# SPAC11D3.01c, UPF0654 protein C11D3.01c in Schizosaccharomyces pombe [Q10080]

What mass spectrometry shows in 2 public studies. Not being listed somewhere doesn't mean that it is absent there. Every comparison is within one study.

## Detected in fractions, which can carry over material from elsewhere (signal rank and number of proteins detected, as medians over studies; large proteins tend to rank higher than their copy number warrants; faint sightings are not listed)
* cultured cells, culture medium; no. 790 of 2800 (1 study)

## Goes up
* Schizosaccharomyces pombe whole-cell lysates; phosphate-free medium for 4 h vs before starvation: 3.1-fold
* Schizosaccharomyces pombe whole-cell lysates; phosphate-free medium for 8 h vs before starvation: 23-fold
* Schizosaccharomyces pombe whole-cell lysates; phosphate-free medium for 12 h vs before starvation: 28-fold
* Schizosaccharomyces pombe whole-cell lysates; phosphate-free medium for 24 h vs before starvation: 31-fold
* culture medium of Schizosaccharomyces pombe cells grown in defined synthetic medium for 12 h; phosphate starvation for 12 h vs phosphate-replete medium: 3-fold (n=3)